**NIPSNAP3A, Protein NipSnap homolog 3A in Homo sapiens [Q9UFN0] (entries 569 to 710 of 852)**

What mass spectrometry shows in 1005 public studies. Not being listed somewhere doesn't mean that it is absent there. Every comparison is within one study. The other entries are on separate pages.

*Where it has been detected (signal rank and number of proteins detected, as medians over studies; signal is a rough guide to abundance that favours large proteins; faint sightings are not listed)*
  AC16 cells (Homo sapiens with Severe acute respiratory syndrome coronavirus 2)	rank 2900 of 4400 (1 study)
  SK-MEL-2 cells	rank 3600 of 6600 (1 study)
  A549-ACE2 cells (Homo sapiens with Severe acute respiratory syndrome coronavirus 2)	rank 3300 of 5700 (3 studies, 2300 to 3800)
  HAP1 cells	rank 3800 of 7200 (8 studies, middle half 3500 to 4200)
  LM3 cells	rank 3300 of 5300 (1 study)
  embryoid bodies	rank 3100 of 4700 (1 study)
  HPAF-II cells	rank 3200 of 4900 (1 study)
  CaOV3 cells	rank 3200 of 5000 (1 study)
  MDA-MB-231-LM2 cells	rank 3400 of 5600 (1 study)
  DKFZ-BT40 cells	rank 3400 of 5600 (1 study)
  oral squamous cell carcinoma	rank 3100 of 4600 (1 study)
  dermal microvascular endothelial cells	rank 3800 of 6700 (2 studies, 3600 to 3900)
  head and neck squamous cell carcinoma tumor	rank 4400 of 9200 (1 study)
  HFFF2 cells (Homo sapiens with Human betaherpesvirus 5)	rank 3800 of 6800 (1 study)
  mesangial cells	rank 3900 of 6800 (1 study)
  Calu-3 cells	rank 4000 of 7400 (2 studies, 3400 to 4700)
  A549-ACE2 cells	rank 3500 of 5700 (3 studies, 2400 to 3900)
  RC-K8 cells	rank 4100 of 7800 (1 study)
  HMC3 cells	rank 4200 of 8100 (2 studies, 3500 to 4900)
  NCI-H929 cells	rank 4300 of 8500 (1 study)
  A549 cells (Homo sapiens with Severe acute respiratory syndrome coronavirus 2)	rank 3400 of 5200 (2 studies, 1900 to 4900)
  RCC4 cells	rank 3800 of 6300 (1 study)
  AGS cells	rank 3400 of 5300 (3 studies, 3000 to 4900)
  embryonic stem cells	rank 4300 of 8100 (4 studies, 3700 to 6500)
  SUM159PT cells	rank 3600 of 5600 (5 studies, 1700 to 4800)
  Calu-3 cells (Homo sapiens with Severe acute respiratory syndrome coronavirus 2)	rank 4200 of 7400 (4 studies, 2100 to 5100)
  A673 cells	rank 3800 of 5900 (2 studies, 3500 to 4100)
  A549-ACE2 cells (Homo sapiens with Severe acute respiratory syndrome-related coronavirus)	rank 3700 of 5700 (1 study)
  SK-BR-3 cells	rank 3700 of 5600 (1 study)
  SK-N-BE(2) cells	rank 3900 of 6000 (1 study)
  SK-MEL-147 cells	rank 4500 of 8000 (1 study)
  induced hepatocytes	rank 3900 of 5900 (1 study)
  colon organoids	rank 4400 of 7500 (1 study)
  NCI-H292 cells	rank 3900 of 6000 (1 study)
  LM2 cells	rank 4400 of 7400 (1 study)
  colon cancer cells	rank 4100 of 6100 (1 study)
  renal proximal tubular epithelial cells	rank 4600 of 7500 (1 study)
  HCT116 cells	rank 4600 of 7300 (10 studies, middle half 3800 to 5000)
  K029A cells	rank 4500 of 6600 (1 study)
  induced pluripotent stem cells	rank 4900 of 7800 (8 studies, middle half 4000 to 5300)
  renal proximal tubular epithelial cells (Homo sapiens with BK polyomavirus)	rank 4800 of 7500 (1 study)
  WM239A cells	rank 4800 of 7200 (1 study)
  hESC-derived organoids	rank 4900 of 7200 (1 study)
  1321N1 cells	rank 6300 of 11000 (1 study)
  lymphoma cell lines	rank 6400 of 9100 (1 study)

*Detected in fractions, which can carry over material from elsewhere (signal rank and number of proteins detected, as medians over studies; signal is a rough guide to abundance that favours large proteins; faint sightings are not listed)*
  liver, mitochondria	rank 84 of 480 (1 study)
  Brodmann area 39 cortex, sarkosyl-insoluble fraction	rank 180 of 1200 (1 study)
  cingulate gyrus, sarkosyl-insoluble fraction	rank 190 of 1100 (1 study)
  glomerulus, cellular fraction	rank 280 of 2300 (1 study)
  fibroblasts, mitochondria	rank 300 of 2300 (1 study)
  angular gyrus, sarkosyl-insoluble fraction	rank 540 of 7500 (1 study)
  HEK293 cells, mitochondria	rank 610 of 6900 (3 studies, 570 to 1300)
  K562 cells, mitochondria soluble fraction	rank 370 of 2200 (1 study)
  kidney tubulointerstitium, cellular fraction	rank 360 of 2000 (1 study)
  U2OS cells, mitochondrial membranes	rank 540 of 3600 (1 study)
  substantia nigra, synaptosomes	rank 300 of 1100 (1 study)
  skin, amyloid fibril extract	rank 430 of 1900 (1 study)
  engineered vascular tissue, soluble extract	rank 900 of 8100 (1 study)
  MCF7 cells, membrane and organelle fraction	rank 430 of 1800 (1 study)
  apoptotic bodies, extracellular vesicles	rank 480 of 2200 (1 study)
  lung, soluble fraction	rank 490 of 2300 (1 study)
  liver, low-speed pellet	rank 620 of 3600 (1 study)
  MOLM-13 cells, mitochondria	rank 500 of 2100 (1 study)
  cerebral cortex, synaptoneurosomes	rank 820 of 5400 (1 study)
  HEK293T cells, mitochondria	rank 610 of 2800 (2 studies, 550 to 660)
  SH-SY5Y cells, mitochondria	rank 650 of 3000 (1 study)
  U2OS cells, mitochondria-enriched membranes	rank 810 of 3900 (1 study)
  fibroblasts, organelles	rank 1100 of 6700 (1 study)
  fibroblasts, mitochondria-enriched membranes	rank 750 of 3100 (1 study)
  IMR-90 cells, soluble fraction	rank 1200 of 7100 (1 study)
  PC-3 cells, membranes	rank 960 of 4600 (1 study)
  spinal cord, synaptoneurosomes	rank 1100 of 5500 (1 study)
  fibroblasts, organelles (Homo sapiens with Murine respirovirus)	rank 1300 of 6700 (1 study)
  brain white matter, myelin	rank 1100 of 4600 (1 study)
  white matter, extracellular vesicles	rank 1000 of 3500 (1 study)
  LNCaP cells, extracellular vesicles	rank 1100 of 3800 (1 study)
  HEK293F cells, microsomes	rank 1000 of 3500 (1 study)
  fibroblasts, nucleus	rank 1600 of 6600 (1 study)
  fibroblasts, nucleus (Homo sapiens with Murine respirovirus)	rank 1600 of 6600 (1 study)
  glioblastoma cells, mitochondria-associated membranes	rank 1800 of 7500 (1 study)
  SW480 cells, culture medium	rank 1500 of 5100 (1 study)

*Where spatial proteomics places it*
  mitochondrion (UniProt gives cytoplasm and cytosol)	NCI-H1975 cells, NCI-H2009 cells, Flp-In 293 cells, MRC-5 cells, fibroblasts, HFFF2 cells, U2OS cells, liver, HEK293 cells, SGBS adipocytes, THP-1 cells, iNeurons, CFBE41o- cells, A549 cells

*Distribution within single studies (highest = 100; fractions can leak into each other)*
  prostate cancer cell lines 100, biliary tract cancer cell lines 85, thyroid cancer cells 73, autonomic ganglia cancer cell lines 72, down to skin cancer cell lines 32
  HCC70 cells 100, HCC1187 cells 89, MCF7 cells 69, LCC2 cells 66, down to HCC1954 cells 36
  T47D cells 100, MDA-MB-157 cells 57, CAL-51 cells 54, HCC1143 cells 48, down to HCC1419 cells 36
  HCC2157 cells 100, SUM185PE cells 84, MDA-MB-231 cells 58, MDA-MB-468 cells 58, down to MDA-MB-453 cells 37
  hepatocytes 100, Kupffer cells 42, hepatic stellate cells 36, liver sinusoidal endothelial cells 13
  foreskin fibroblasts 100, embryoid bodies 78, embryonic stem cells 55
  SUP-B15 cells cell surface 100, BV-173 cells cell surface 67, SEM cells cell surface 42, TOM-1 cells cell surface 32, down to BEL-1 cells cell surface 10
  ML-2 cells 100, HL-60 cells 97, UT-7 cells 66, MOLM-13 cells 49, down to Kasumi-1 cells 15
  RPMI-7951 cells 100, G-361 cells 45, A375 cells 42, SH-4 cells 31, down to SK-MEL-1 cells 12
  COG-LL-394h cells 100, Kasumi-10 cells 86, SUP-B15 cells 85, MHH-CALL-4 cells 84, down to MOLT-14 cells 19
  TT cells 100, KYSE-270 cells 72, SU.86.86 cells 47
  HUVEC 100, iPSC-derived endothelial cells 76, induced pluripotent stem cells 9
  Jurkat cells 100, SK-N-AS cells 58, HEK293T cells 36, CAL-33 cells 22
  RPE1 cells 100, HEK293T cells 86, U2OS cells 52, HCT116 cells 24
  SNU-182 cells 100, SNU-387 cells 98, HuH-1 cells 38, HuH-6 cells 36, down to HLE cells 9
  K562 cells 100, BLM cells 80, MCF7 cells 74, NCI-H1975 cells 63, down to SK-MEL-147 cells 36
  AsPC-1 cells 100, Panc 10.05 cells 90, MIA PaCa-2 cells 76, HPAC cells 61, down to SW1990 cells 42
  LNCaP cells 100, Jurkat cells 30, MCF7 cells 20, GAMG cells 19, down to HEK293 cells 4
  SNU-182 cells 100, SNU-387 cells 98, HuH-1 cells 38, Huh-6 cells 36, down to PH5CH-LTm cells 7
  SK-OV-3 cells 100, OVSAHO cells 72, KURAMOCHI cells 70, NIH:OVCAR-3 cells 66, down to ES-2 cells 15
  bone marrow reticulocytes 100
  fractions of neural stem cells: whole 100, cytosol 99, nucleus 39
  NOMO-1 cells 100, MOLM-16 cells 85, K562 cells 42
  fractions of MDA-MB-231 cells: motile vesicles 100, blebbisomes 51, large extracellular vesicles 22, small extracellular vesicles 2

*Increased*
  6 Gy irradiation (48 h) vs untreated, in PBRM1 knockout cells — human 1BR3-hTERT immortalized fibroblasts — 1.5-fold (n=2)
  gefitinib (48 h) vs untreated, both with control siRNA — human A431 epidermoid carcinoma cells — 1.3-fold (n=3)
  PR8 wild-type influenza A virus infection vs mock — human A549 cells — 1.7-fold (n=6)
  PR8 virus with NS1 F103/M106 infection vs mock — human A549 cells — 1.9-fold (n=6)
  RTCB knockout vs non-targeting control, both pre-treated with interferon alpha — human A549 lung adenocarcinoma cells pre-treated with interferon alpha — 1.5-fold (n=4)
  term vs second trimester gestation — extracellular vesicles isolated from human amniotic fluid — 3.7-fold (n=6)
  osteogenic induction for 14 days vs growth medium (day 0), mock control cells — human ASC/TERT1 adipose-derived mesenchymal stem cells carrying an empty vector — 2-fold (n=3)
  TWS119 (7 µmol/L) vs DMSO — chronically stimulated human primary CD8+ T cells expanded in culture — 1.5-fold (n=3)
  cortical organoids (IDMA medium) vs undifferentiated iPSCs — 10-week cortical organoids differentiated from human induced pluripotent stem cells vs human induced pluripotent stem cells (UCLiOO017-A-1 line) — 28-fold (n=3)
  cortical organoids (BrainPhys medium) vs undifferentiated iPSCs — 10-week cortical organoids differentiated from human induced pluripotent stem cells vs human induced pluripotent stem cells (UCLiOO017-A-1 line) — 33-fold (n=3)
  p53 and p62 double knockdown vs control shRNA — cultured human cancer cells carrying mutant p53 R273H — 2-fold (n=2)
  STM METTL3 inhibitor vs DMSO — cultured human cells — 1.7-fold (n=4)
  30 days of differentiation vs undifferentiated stem cells — human neocortex-derived neuroepithelial stem cell cultures — 6.5-fold (n=3)
  60 days of differentiation vs undifferentiated stem cells — human neocortex-derived neuroepithelial stem cell cultures — 5.9-fold (n=3)
  90 days of differentiation vs undifferentiated stem cells — human neocortex-derived neuroepithelial stem cell cultures — 5.4-fold (n=3)
  120 days of differentiation vs undifferentiated stem cells — human neocortex-derived neuroepithelial stem cell cultures — 9.4-fold (n=2)
  3D bioreactor vs 2D plate culture, exomeres — conditioned medium of human DiFi colorectal cancer cells — 3.1-fold (n=3)
  embryoid body differentiation vs undifferentiated stem cells — embryoid bodies differentiated from human HS980 embryonic stem cells vs human HS980 embryonic stem cells — 1.4-fold (n=3)
  YRDC knockdown vs control knockdown, both in high threonine medium — human GSC456 glioblastoma stem cells — 1.5-fold (n=4)
  chronic heat stress 39 °C for 4 days vs 37 °C, wild type — human HEK293T cells — 1.6-fold (n=3)
  chronic heat stress 39 °C for 1 day vs 37 °C, Hsp90α knockout — human HEK293T cells — 1.5-fold (n=3)
  chronic heat stress 39 °C for 4 days vs 37 °C, Hsp90α knockout — human HEK293T cells — 1.6-fold (n=3)
  MG132 vs DMSO in cysteine-free medium — human HEK293T cells — 1.8-fold (n=4)
  venetoclax-azacitidine resistant subline vs parental — human HL-60 acute myeloid leukemia cells — 2-fold (n=4)
  narciclasine (24 h) vs DMSO — human HMC3 microglial cells — 1.9-fold (n=3)
  Torin2 (24 h) vs DMSO — human HMC3 microglial cells — 2.3-fold (n=3)
  miR-940 overexpression vs control pre-miR transfection — human HT-1080 fibrosarcoma cells — 1.8-fold (n=4)
  PHD2 and GSTP1 double knockout vs control — human HT29 colorectal cancer cells — 2.4-fold (n=3)
  25 µM mitragynine (24 h) vs DMSO vehicle — human HT-29 colorectal adenocarcinoma cells — 2.5-fold (n=5)
  50 µM mitragynine (24 h) vs DMSO vehicle — human HT-29 colorectal adenocarcinoma cells — 1.7-fold (n=5)
  ionizing radiation-induced senescence vs proliferating cells — human hTERT RPE-1 retinal pigment epithelial cells — 1.6-fold (n=4)
  induced hepatocytes vs iPSCs, both control — induced hepatocytes differentiated from human iPSCs in culture vs human induced pluripotent stem cells — quantified only in iHep control (n=5)
  Ngn2-induced neurons (18 days) vs hiPSCs — human hiPSC-derived Ngn2-induced neurons vs human hiPSCs — 120-fold (n=2)
  day 1 vs day 0 of neuronal differentiation — H9 human embryonic stem cells differentiating into induced neurons by NGN2 induction — 1.3-fold (n=2)
  day 2 vs day 0 of neuronal differentiation — H9 human embryonic stem cells differentiating into induced neurons by NGN2 induction — 2.3-fold (n=2)
  day 4 vs day 0 of neuronal differentiation — H9 human embryonic stem cells differentiating into induced neurons by NGN2 induction — 3.8-fold (n=2)